Title: Protein content of human BE(2)-C neuroblastoma cells (rows 1–371 of 7426)

BE(2)-C is a MYCN-amplified human neuroblastoma cell line. Whole cell pellets were lysed and digested, then measured by label-free data-independent acquisition. These cells were the untreated reference in a study of how metabolite supplements change the uptake of extracellular vesicles.

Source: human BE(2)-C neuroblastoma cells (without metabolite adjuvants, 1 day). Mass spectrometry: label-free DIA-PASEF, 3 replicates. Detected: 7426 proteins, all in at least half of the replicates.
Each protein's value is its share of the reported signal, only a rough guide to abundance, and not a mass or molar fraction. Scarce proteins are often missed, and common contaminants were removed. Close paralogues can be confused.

1. H4C1 Histone H4: 16000 ppm
2. H2AC14 Histone H2A type 1-J: 15000 ppm
3. H2BC15 Histone H2B type 1-N: 11000 ppm
4. H1-2 Histone H1.2: 10000 ppm
5. TRAP1 Heat shock protein 75 kDa, mitochondrial: 8800 ppm
6. PPIA Peptidyl-prolyl cis-trans isomerase A: 8500 ppm
7. GAPDH Glyceraldehyde-3-phosphate dehydrogenase: 7300 ppm
8. HSP90AA1 Heat shock protein HSP 90-alpha: 6400 ppm
9. H1-5 Histone H1.5: 6400 ppm
10. HSP90AB1 Heat shock protein HSP 90-beta: 6300 ppm
11. H3C15 Histone H3.2: 6200 ppm
12. UBA52 Ubiquitin-ribosomal protein eL40 fusion protein: 5600 ppm
13. HSPD1 60 kDa heat shock protein, mitochondrial: 5500 ppm
14. HSPE1 10 kDa heat shock protein, mitochondrial: 5100 ppm
15. HSPA8 Heat shock cognate 71 kDa protein: 4900 ppm
16. HNRNPA2B1 Heterogeneous nuclear ribonucleoproteins A2/B1: 4900 ppm
17. TUBA4A Tubulin alpha-4A chain: 4700 ppm
18. TUBA1B Tubulin alpha-1B chain: 4600 ppm
19. HSPA9 Stress-70 protein, mitochondrial: 4600 ppm
20. SLC25A6 ADP/ATP translocase 3: 4500 ppm
21. HNRNPC Heterogeneous nuclear ribonucleoproteins C1/C2: 4200 ppm
22. SLC25A5 ADP/ATP translocase 2: 4200 ppm
23. PKM Pyruvate kinase PKM: 4100 ppm
24. TUBB Tubulin beta chain: 4000 ppm
25. MDH2 Malate dehydrogenase, mitochondrial: 4000 ppm
26. ACTB Actin, cytoplasmic 1: 3800 ppm
27. HSPA1A Heat shock 70 kDa protein 1A: 3700 ppm
28. LDHB L-lactate dehydrogenase B chain: 3600 ppm
29. EEF1A1 Elongation factor 1-alpha 1: 3400 ppm
30. HNRNPA1 Heterogeneous nuclear ribonucleoprotein A1: 3300 ppm
31. HNRNPU Heterogeneous nuclear ribonucleoprotein U: 3300 ppm
32. NPM1 Nucleophosmin: 3000 ppm
33. HSPA5 Endoplasmic reticulum chaperone BiP: 3000 ppm
34. CANX Calnexin: 3000 ppm
35. EEF2 Elongation factor 2: 2800 ppm
36. ATP5F1B ATP synthase F(1) complex subunit beta, mitochondrial: 2800 ppm
37. NME2 Nucleoside diphosphate kinase B: 2700 ppm
38. PPIB Peptidyl-prolyl cis-trans isomerase B: 2600 ppm
39. UCHL1 Ubiquitin carboxyl-terminal hydrolase isozyme L1: 2600 ppm
40. MACROH2A1 Core histone macro-H2A.1: 2500 ppm
41. PDIA3 Protein disulfide-isomerase A3: 2500 ppm
42. ATP5F1A ATP synthase F(1) complex subunit alpha, mitochondrial: 2500 ppm
43. KRT8 Keratin, type II cytoskeletal 8: 2400 ppm
44. ACTG1 Actin, cytoplasmic 2: 2300 ppm
45. SLC25A3 Solute carrier family 25 member 3: 2200 ppm
46. RPL18 Large ribosomal subunit protein eL18: 2200 ppm
47. ENO1 Alpha-enolase: 2200 ppm
48. TUFM Elongation factor Tu, mitochondrial: 2200 ppm
49. RAN GTP-binding nuclear protein Ran: 2100 ppm
50. NCL Nucleolin: 2100 ppm
51. RPL23A Large ribosomal subunit protein uL23: 2000 ppm
52. TUBB2B Tubulin beta-2B chain: 2000 ppm
53. H2AC21 Histone H2A type 2-B: 2000 ppm
54. ANXA2 Annexin A2: 2000 ppm
55. PRPH Peripherin: 1900 ppm
56. VDAC1 Non-selective voltage-gated ion channel VDAC1: 1900 ppm
57. ALDOA Fructose-bisphosphate aldolase A: 1900 ppm
58. RPS7 Small ribosomal subunit protein eS7: 1800 ppm
59. RPS25 Small ribosomal subunit protein eS25: 1800 ppm
60. ARHGDIA Rho GDP-dissociation inhibitor 1: 1800 ppm
61. HSP90B1 Endoplasmin: 1800 ppm
62. VDAC2 Non-selective voltage-gated ion channel VDAC2: 1800 ppm
63. CFL1 Cofilin-1: 1800 ppm
64. TUBB3 Tubulin beta-3 chain: 1800 ppm
65. RPL14 Large ribosomal subunit protein eL14: 1700 ppm
66. PRDX2 Peroxiredoxin-2: 1700 ppm
67. RPS18 Small ribosomal subunit protein uS13: 1700 ppm
68. H1-4 Histone H1.4: 1700 ppm
69. RPS9 Small ribosomal subunit protein uS4: 1700 ppm
70. ILF3 Interleukin enhancer-binding factor 3: 1700 ppm
71. HMGB1 High mobility group protein B1: 1700 ppm
72. HNRNPH1 Heterogeneous nuclear ribonucleoprotein H: 1700 ppm
73. RPL6 Large ribosomal subunit protein eL6: 1700 ppm
74. TPI1 Triosephosphate isomerase: 1600 ppm
75. PGK1 Phosphoglycerate kinase 1: 1600 ppm
76. RPL4 Large ribosomal subunit protein uL4: 1600 ppm
77. MIF Macrophage migration inhibitory factor: 1600 ppm
78. RPSA Small ribosomal subunit protein uS2: 1500 ppm
79. CS Citrate synthase, mitochondrial: 1500 ppm
80. SSBP1 Single-stranded DNA-binding protein, mitochondrial: 1500 ppm
81. ACTBL2 Beta-actin-like protein 2: 1500 ppm
82. CALR Calreticulin: 1500 ppm
83. TUBA1A Tubulin alpha-1A chain: 1500 ppm
84. GNB1 Guanine nucleotide-binding protein G(I)/G(S)/G(T) subunit beta-1: 1500 ppm
85. FABP5 Fatty acid-binding protein 5: 1500 ppm
86. PHB1 Prohibitin 1: 1500 ppm
87. FBL rRNA 2'-O-methyltransferase fibrillarin: 1500 ppm
88. SFPQ Splicing factor, proline- and glutamine-rich: 1500 ppm
89. HNRNPA3 Heterogeneous nuclear ribonucleoprotein A3: 1400 ppm
90. H2AZ2 Histone H2A.V: 1400 ppm
91. GPI Glucose-6-phosphate isomerase: 1400 ppm
92. MATR3 Matrin-3: 1400 ppm
93. HNRNPK Heterogeneous nuclear ribonucleoprotein K: 1400 ppm
94. EFTUD2 116 kDa U5 small nuclear ribonucleoprotein component: 1400 ppm
95. RPS8 Small ribosomal subunit protein eS8: 1400 ppm
96. GOT2 Aspartate aminotransferase, mitochondrial: 1400 ppm
97. RPL18A Large ribosomal subunit protein eL20: 1400 ppm
98. SHMT2 Serine hydroxymethyltransferase, mitochondrial: 1400 ppm
99. RPL8 Large ribosomal subunit protein uL2: 1400 ppm
100. HNRNPM Heterogeneous nuclear ribonucleoprotein M: 1400 ppm
101. ATP5MF ATP synthase F(0) complex subunit f, mitochondrial: 1300 ppm
102. PHB2 Prohibitin-2: 1300 ppm
103. BSG Basigin: 1300 ppm
104. RPS2 Small ribosomal subunit protein uS5: 1300 ppm
105. RPL31 Large ribosomal subunit protein eL31: 1300 ppm
106. RPL21 Large ribosomal subunit protein eL21: 1300 ppm
107. RPS15A Small ribosomal subunit protein uS8: 1300 ppm
108. RPL27A Large ribosomal subunit protein uL15: 1300 ppm
109. RPS11 Small ribosomal subunit protein uS17: 1300 ppm
110. TPM2 Tropomyosin beta chain: 1300 ppm
111. RPL10A Large ribosomal subunit protein uL1: 1300 ppm
112. RPS26 Small ribosomal subunit protein eS26: 1300 ppm
113. RACK1 Small ribosomal subunit protein RACK1: 1300 ppm
114. SRSF3 Serine/arginine-rich splicing factor 3: 1300 ppm
115. RPS3 Small ribosomal subunit protein uS3: 1300 ppm
116. MT-CO2 Cytochrome c oxidase subunit 2: 1200 ppm
117. RPL27 Large ribosomal subunit protein eL27: 1200 ppm
118. RPL13 Large ribosomal subunit protein eL13: 1200 ppm
119. ATP5PO ATP synthase peripheral stalk subunit OSCP, mitochondrial: 1200 ppm
120. TUBA8 Tubulin alpha-8 chain: 1200 ppm
121. PRDX3 Thioredoxin-dependent peroxide reductase, mitochondrial: 1200 ppm
122. RPL15 Large ribosomal subunit protein eL15: 1200 ppm
123. LRPPRC Leucine-rich PPR motif-containing protein, mitochondrial: 1200 ppm
124. PFN1 Profilin-1: 1200 ppm
125. CKB Creatine kinase B-type: 1100 ppm
126. PRDX6 Peroxiredoxin-6: 1100 ppm
127. RPL7 Large ribosomal subunit protein uL30: 1100 ppm
128. RPS16 Small ribosomal subunit protein uS9: 1100 ppm
129. RPS14 Small ribosomal subunit protein uS11: 1100 ppm
130. RPL26 Large ribosomal subunit protein uL24: 1100 ppm
131. EEF1G Elongation factor 1-gamma: 1100 ppm
132. PCBP3 Poly(rC)-binding protein 3: 1100 ppm
133. HNRNPR Heterogeneous nuclear ribonucleoprotein R: 1100 ppm
134. EIF4A1 Eukaryotic initiation factor 4A-I: 1100 ppm
135. RPS3A Small ribosomal subunit protein eS1: 1100 ppm
136. ETFB Electron transfer flavoprotein subunit beta: 1100 ppm
137. YWHAZ 14-3-3 protein zeta/delta: 1100 ppm
138. SRSF7 Serine/arginine-rich splicing factor 7: 1100 ppm
139. RPS13 Small ribosomal subunit protein uS15: 1100 ppm
140. ACAT1 Acetyl-CoA acetyltransferase, mitochondrial: 1000 ppm
141. DPYSL2 Dihydropyrimidinase-related protein 2: 1000 ppm
142. PSIP1 PC4 and SFRS1-interacting protein: 1000 ppm
143. PGAM1 Phosphoglycerate mutase 1: 1000 ppm
144. HNRNPL Heterogeneous nuclear ribonucleoprotein L: 1000 ppm
145. RPS12 Small ribosomal subunit protein eS12: 1000 ppm
146. RPL12 Large ribosomal subunit protein uL11: 1000 ppm
147. ATP5F1C ATP synthase F(1) complex subunit gamma, mitochondrial: 1000 ppm
148. RPL30 Large ribosomal subunit protein eL30: 1000 ppm
149. CRMP1 Dihydropyrimidinase-related protein 1: 1000 ppm
150. RPL19 Large ribosomal subunit protein eL19: 1000 ppm
151. RPS21 Small ribosomal subunit protein eS21: 990 ppm
152. DHX9 ATP-dependent RNA helicase A: 990 ppm
153. HNRNPH3 Heterogeneous nuclear ribonucleoprotein H3: 990 ppm
154. PTBP1 Polypyrimidine tract-binding protein 1: 990 ppm
155. RPS4X Small ribosomal subunit protein eS4, X isoform: 980 ppm
156. AHCY Adenosylhomocysteinase: 980 ppm
157. HNRNPDL Heterogeneous nuclear ribonucleoprotein D-like: 980 ppm
158. PA2G4 Proliferation-associated protein 2G4: 980 ppm
159. KRT19 Keratin, type I cytoskeletal 19: 960 ppm
160. TAF15 TATA-binding protein-associated factor 2N: 960 ppm
161. PRDX1 Peroxiredoxin-1: 960 ppm
162. ACO2 Aconitate hydratase, mitochondrial: 950 ppm
163. RPLP2 Large ribosomal subunit protein P2: 950 ppm
164. EIF5A Eukaryotic translation initiation factor 5A-1: 940 ppm
165. RPS6 Small ribosomal subunit protein eS6: 940 ppm
166. HNRNPD Heterogeneous nuclear ribonucleoprotein D0: 930 ppm
167. DDX5 Probable ATP-dependent RNA helicase DDX5: 930 ppm
168. LRRC59 Leucine-rich repeat-containing protein 59: 920 ppm
169. RPS20 Small ribosomal subunit protein uS10: 920 ppm
170. BASP1 Brain acid soluble protein 1: 920 ppm
171. COX4I1 Cytochrome c oxidase subunit 4 isoform 1, mitochondrial: 920 ppm
172. STOML2 Stomatin-like protein 2, mitochondrial: 920 ppm
173. YWHAG 14-3-3 protein gamma: 920 ppm
174. NEFM Neurofilament medium polypeptide: 910 ppm
175. PLK1 Serine/threonine-protein kinase PLK1: 910 ppm
176. GDI1 Rab GDP dissociation inhibitor alpha: 910 ppm
177. SLIRP SRA stem-loop-interacting RNA-binding protein, mitochondrial: 910 ppm
178. RPL36 Large ribosomal subunit protein eL36: 910 ppm
179. PARP1 Poly [ADP-ribose] polymerase 1: 900 ppm
180. ANP32A Acidic leucine-rich nuclear phosphoprotein 32 family member A: 890 ppm
181. SOD1 Superoxide dismutase [Cu-Zn]: 890 ppm
182. NDUFA13 NADH dehydrogenase [ubiquinone] 1 alpha subcomplex subunit 13: 890 ppm
183. RPL28 Large ribosomal subunit protein eL28: 890 ppm
184. PDIA6 Protein disulfide-isomerase A6: 880 ppm
185. RPLP0 Large ribosomal subunit protein uL10: 880 ppm
186. ATP1A3 Sodium/potassium-transporting ATPase subunit alpha-3: 880 ppm
187. ACTN1 Alpha-actinin-1: 880 ppm
188. RBMX RNA-binding motif protein, X chromosome: 870 ppm
189. DDX21 Nucleolar RNA helicase 2: 870 ppm
190. ETFA Electron transfer flavoprotein subunit alpha, mitochondrial: 870 ppm
191. XRCC6 X-ray repair cross-complementing protein 6: 870 ppm
192. XRCC5 X-ray repair cross-complementing protein 5: 860 ppm
193. RPS27 Small ribosomal subunit protein eS27: 860 ppm
194. DDX39B Spliceosome RNA helicase DDX39B: 860 ppm
195. LMNB1 Lamin-B1: 860 ppm
196. NONO Non-POU domain-containing octamer-binding protein: 850 ppm
197. PABPC1 Polyadenylate-binding protein 1: 850 ppm
198. RPL13A Large ribosomal subunit protein uL13: 850 ppm
199. PPA1 Inorganic pyrophosphatase: 840 ppm
200. CAPZB F-actin-capping protein subunit beta: 840 ppm
201. HNRNPAB Heterogeneous nuclear ribonucleoprotein A/B: 840 ppm
202. PSAT1 Phosphoserine aminotransferase: 830 ppm
203. ERP29 Endoplasmic reticulum resident protein 29: 830 ppm
204. RPL24 Large ribosomal subunit protein eL24: 830 ppm
205. DLD Dihydrolipoyl dehydrogenase, mitochondrial: 830 ppm
206. SLC3A2 Amino acid transporter heavy chain SLC3A2: 820 ppm
207. RPS27A Ubiquitin-ribosomal protein eS31 fusion protein: 810 ppm
208. YWHAB 14-3-3 protein beta/alpha: 810 ppm
209. RPS29 Small ribosomal subunit protein uS14: 800 ppm
210. HDAC2 Histone deacetylase 2: 800 ppm
211. GSTP1 Glutathione S-transferase P: 800 ppm
212. PCBP2 Poly(rC)-binding protein 2: 790 ppm
213. IDH1 Isocitrate dehydrogenase [NADP] cytoplasmic: 790 ppm
214. NIPSNAP1 Protein NipSnap homolog 1: 790 ppm
215. PHGDH D-3-phosphoglycerate dehydrogenase: 790 ppm
216. HADHA Trifunctional enzyme subunit alpha, mitochondrial: 780 ppm
217. DDOST Dolichyl-diphosphooligosaccharide--protein glycosyltransferase 48 kDa subunit: 780 ppm
218. ACLY ATP-citrate synthase: 780 ppm
219. P4HB Protein disulfide-isomerase: 780 ppm
220. NAP1L1 Nucleosome assembly protein 1-like 1: 780 ppm
221. DDT D-dopachrome decarboxylase: 780 ppm
222. HADHB Trifunctional enzyme subunit beta, mitochondrial: 780 ppm
223. TUBB6 Tubulin beta-6 chain: 770 ppm
224. PEBP1 Phosphatidylethanolamine-binding protein 1: 770 ppm
225. SNRPD3 Small nuclear ribonucleoprotein Sm D3: 760 ppm
226. RPS28 Small ribosomal subunit protein eS28: 760 ppm
227. RPL23 Large ribosomal subunit protein uL14: 760 ppm
228. ATP1B1 Sodium/potassium-transporting ATPase subunit beta-1: 750 ppm
229. SRSF1 Serine/arginine-rich splicing factor 1: 740 ppm
230. THY1 Thy-1 membrane glycoprotein: 740 ppm
231. SRP9 Signal recognition particle 9 kDa protein: 740 ppm
232. FSCN1 Fascin: 740 ppm
233. SFXN1 Sideroflexin-1: 730 ppm
234. HYOU1 Hypoxia up-regulated protein 1: 730 ppm
235. SNRPD2 Small nuclear ribonucleoprotein Sm D2: 730 ppm
236. TMPO Lamina-associated polypeptide 2, isoforms beta/gamma: 720 ppm
237. RPN1 Dolichyl-diphosphooligosaccharide--protein glycosyltransferase subunit 1: 720 ppm
238. RPS19 Small ribosomal subunit protein eS19: 720 ppm
239. ATP1A4 Sodium/potassium-transporting ATPase subunit alpha-4: 720 ppm
240. ATP1A1 Sodium/potassium-transporting ATPase subunit alpha-1: 720 ppm
241. RBBP7 Histone-binding protein RBBP7: 720 ppm
242. VCP Transitional endoplasmic reticulum ATPase: 710 ppm
243. RPL3 Large ribosomal subunit protein uL3: 710 ppm
244. HSD17B10 3-hydroxyacyl-CoA dehydrogenase type-2: 710 ppm
245. RAC2 Ras-related C3 botulinum toxin substrate 2: 710 ppm
246. RSL1D1 Ribosomal L1 domain-containing protein 1: 710 ppm
247. RAB3D Ras-related protein Rab-3D: 710 ppm
248. RUVBL1 RuvB-like 1: 710 ppm
249. PRDX4 Peroxiredoxin-4: 710 ppm
250. ATP5MG ATP synthase F(0) complex subunit g, mitochondrial: 710 ppm
251. RPL17 Large ribosomal subunit protein uL22: 700 ppm
252. ATP2A2 Sarcoplasmic/endoplasmic reticulum calcium ATPase 2: 700 ppm
253. PARK7 Parkinson disease protein 7: 700 ppm
254. PCNA Proliferating cell nuclear antigen: 700 ppm
255. FAU Ubiquitin-like FUBI-ribosomal protein eS30 fusion protein: 690 ppm
256. RPL10 Large ribosomal subunit protein uL16: 690 ppm
257. RPL7A Large ribosomal subunit protein eL8: 690 ppm
258. VIM Vimentin: 690 ppm
259. CLTC Clathrin heavy chain 1: 690 ppm
260. PAICS Bifunctional phosphoribosylaminoimidazole carboxylase/phosphoribosylaminoimidazole succinocarboxamide synthetase: 690 ppm
261. SET Protein SET: 690 ppm
262. CCT8 T-complex protein 1 subunit theta: 680 ppm
263. TKT Transketolase: 670 ppm
264. FKBP10 Peptidyl-prolyl cis-trans isomerase FKBP10: 670 ppm
265. RPS5 Small ribosomal subunit protein uS7: 670 ppm
266. CHGA Chromogranin-A: 670 ppm
267. RPL22 Large ribosomal subunit protein eL22: 670 ppm
268. SLC25A4 ADP/ATP translocase 1: 670 ppm
269. TUBB2A Tubulin beta-2A chain: 660 ppm
270. YBX1 Y-box-binding protein 1: 660 ppm
271. PCBP1 Poly(rC)-binding protein 1: 650 ppm
272. RPS10 Small ribosomal subunit protein eS10: 650 ppm
273. TCP1 T-complex protein 1 subunit alpha: 650 ppm
274. EWSR1 RNA-binding protein EWS: 650 ppm
275. POTEF POTE ankyrin domain family member F: 650 ppm
276. UBE2N Ubiquitin-conjugating enzyme E2 N: 650 ppm
277. RPL35 Large ribosomal subunit protein uL29: 650 ppm
278. IDH2 Isocitrate dehydrogenase [NADP], mitochondrial: 650 ppm
279. RAB1C Putative Ras-related protein Rab-1C: 640 ppm
280. RPL11 Large ribosomal subunit protein uL5: 640 ppm
281. WDR17 WD repeat-containing protein 17: 640 ppm
282. ATP5F1D ATP synthase F(1) complex subunit delta, mitochondrial: 640 ppm
283. CCT4 T-complex protein 1 subunit delta: 640 ppm
284. TXN Thioredoxin: 640 ppm
285. ATP5PB ATP synthase peripheral stalk subunit b, mitochondrial: 640 ppm
286. TUBB4B Tubulin beta-4B chain: 640 ppm
287. RPS23 Small ribosomal subunit protein uS12: 640 ppm
288. CALU Calumenin: 640 ppm
289. SNRPN Small nuclear ribonucleoprotein-associated protein N: 640 ppm
290. RAB7A Ras-related protein Rab-7a: 640 ppm
291. FLNA Filamin-A: 640 ppm
292. PLD3 5'-3' exonuclease PLD3: 640 ppm
293. CTSB Cathepsin B: 640 ppm
294. ILF2 Interleukin enhancer-binding factor 2: 640 ppm
295. LMNA Prelamin-A/C: 630 ppm
296. CYCS Cytochrome c: 630 ppm
297. HNRNPA0 Heterogeneous nuclear ribonucleoprotein A0: 630 ppm
298. MACROH2A2 Core histone macro-H2A.2: 630 ppm
299. TMED10 Transmembrane emp24 domain-containing protein 10: 620 ppm
300. LONP1 Lon protease homolog, mitochondrial: 620 ppm
301. NACA Nascent polypeptide-associated complex subunit alpha: 610 ppm
302. HK1 Hexokinase-1: 610 ppm
303. CKMT1A Creatine kinase U-type, mitochondrial: 610 ppm
304. MDH1 Malate dehydrogenase, cytoplasmic: 610 ppm
305. RANBP1 Ran-specific GTPase-activating protein: 610 ppm
306. NME1 Nucleoside diphosphate kinase A: 610 ppm
307. VAT1 Synaptic vesicle membrane protein VAT-1 homolog: 600 ppm
308. EZR Ezrin: 590 ppm
309. RPL32 Large ribosomal subunit protein eL32: 590 ppm
310. SND1 Staphylococcal nuclease domain-containing protein 1: 590 ppm
311. TRA2B Transformer-2 protein homolog beta: 590 ppm
312. H1-0 Histone H1.0: 590 ppm
313. EEF1D Elongation factor 1-delta: 580 ppm
314. DUT Deoxyuridine 5'-triphosphate nucleotidohydrolase, mitochondrial: 580 ppm
315. STMN1 Stathmin: 580 ppm
316. SNRPG Small nuclear ribonucleoprotein G: 570 ppm
317. TMT1A Thiol S-methyltransferase TMT1A: 570 ppm
318. C1QBP Complement component 1 Q subcomponent-binding protein, mitochondrial: 570 ppm
319. YWHAQ 14-3-3 protein theta: 570 ppm
320. DECR1 2,4-dienoyl-CoA reductase [(3E)-enoyl-CoA-producing], mitochondrial: 560 ppm
321. RAC1 Ras-related C3 botulinum toxin substrate 1: 560 ppm
322. DSTN Destrin: 560 ppm
323. TOMM40 Mitochondrial import receptor subunit TOM40 homolog: 560 ppm
324. KPNB1 Importin subunit beta-1: 550 ppm
325. SYNCRIP Heterogeneous nuclear ribonucleoprotein Q: 550 ppm
326. ALDH2 Aldehyde dehydrogenase, mitochondrial: 550 ppm
327. ATP5PD ATP synthase peripheral stalk subunit d, mitochondrial: 550 ppm
328. STRBP Spermatid perinuclear RNA-binding protein: 550 ppm
329. TMED9 Transmembrane emp24 domain-containing protein 9: 550 ppm
330. PCK2 Phosphoenolpyruvate carboxykinase [GTP], mitochondrial: 550 ppm
331. TMED2 Transmembrane emp24 domain-containing protein 2: 550 ppm
332. DDX50 ATP-dependent RNA helicase DDX50: 550 ppm
333. PAFAH1B3 Platelet-activating factor acetylhydrolase IB subunit alpha1: 540 ppm
334. PGRMC1 Membrane-associated progesterone receptor component 1: 540 ppm
335. DYNC1H1 Cytoplasmic dynein 1 heavy chain 1: 540 ppm
336. LAMP1 Lysosome-associated membrane glycoprotein 1: 540 ppm
337. TRIM28 Transcription intermediary factor 1-beta: 540 ppm
338. AIFM1 Apoptosis-inducing factor 1, mitochondrial: 540 ppm
339. CYB5B Cytochrome b5 type B: 540 ppm
340. GANAB Neutral alpha-glucosidase AB: 540 ppm
341. ST13 Hsc70-interacting protein: 530 ppm
342. KHDRBS1 KH domain-containing, RNA-binding, signal transduction-associated protein 1: 530 ppm
343. HMGB2 High mobility group protein B2: 530 ppm
344. EIF6 Eukaryotic translation initiation factor 6: 530 ppm
345. RPL34 Large ribosomal subunit protein eL34: 530 ppm
346. RUVBL2 RuvB-like 2: 530 ppm
347. H2BC11 Histone H2B type 1-J: 530 ppm
348. ALCAM CD166 antigen: 530 ppm
349. P0DN76: 530 ppm
350. FASN Fatty acid synthase: 530 ppm
351. PDIA4 Protein disulfide-isomerase A4: 520 ppm
352. RAB11B Ras-related protein Rab-11B: 520 ppm
353. MAT2A S-adenosylmethionine synthase isoform type-2: 520 ppm
354. CCT6A T-complex protein 1 subunit zeta: 520 ppm
355. H1-10 Histone H1.10: 520 ppm
356. ARL6IP5 PRA1 family protein 3: 520 ppm
357. EEF1B2 Elongation factor 1-beta: 520 ppm
358. ASS1 Argininosuccinate synthase: 520 ppm
359. CACYBP Calcyclin-binding protein: 520 ppm
360. RAB5B Ras-related protein Rab-5B: 520 ppm
361. TMEM33 Transmembrane protein 33: 520 ppm
362. SRSF6 Serine/arginine-rich splicing factor 6: 510 ppm
363. UBE2I SUMO-conjugating enzyme UBC9: 510 ppm
364. FKBP3 Peptidyl-prolyl cis-trans isomerase FKBP3: 510 ppm
365. ARF1 ADP-ribosylation factor 1: 510 ppm
366. GNAO1 Guanine nucleotide-binding protein G(o) subunit alpha: 510 ppm
367. RPS24 Small ribosomal subunit protein eS24: 510 ppm
368. RARS1 Arginine--tRNA ligase, cytoplasmic: 510 ppm
369. ARF5 ADP-ribosylation factor 5: 510 ppm
370. DPYSL3 Dihydropyrimidinase-related protein 3: 500 ppm
371. FUBP1 Far upstream element-binding protein 1: 500 ppm

Core histones, chaperones such as HSP90 and the mitochondrial HSPD1, TRAP1 and HSPA9, glycolytic enzymes and hnRNPs lead the list, as expected for a proliferating cell line. The neuronal deubiquitinase UCHL1 ranks high, in keeping with the neural-crest origin of these cells.